# Os02g0721700 (Os02g0721700 protein) in Oryza sativa [Q6Z662]

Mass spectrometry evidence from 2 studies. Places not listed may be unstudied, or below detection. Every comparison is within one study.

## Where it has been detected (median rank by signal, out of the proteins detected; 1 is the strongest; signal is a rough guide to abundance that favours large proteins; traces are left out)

* shoot  no. 2700 of 4300 (1 study)
* shoot (Oryza sativa with Rhizoctonia solani)  no. 2800 of 4300 (1 study)
* leaf  no. 4800 of 7500 (1 study)

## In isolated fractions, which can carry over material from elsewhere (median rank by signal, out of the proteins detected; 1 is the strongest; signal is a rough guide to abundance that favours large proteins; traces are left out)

* shoot, extracellular vesicles  no. 580 of 3900 (1 study)
* shoot, extracellular vesicles (Oryza sativa with Rhizoctonia solani)  no. 580 of 3300 (1 study)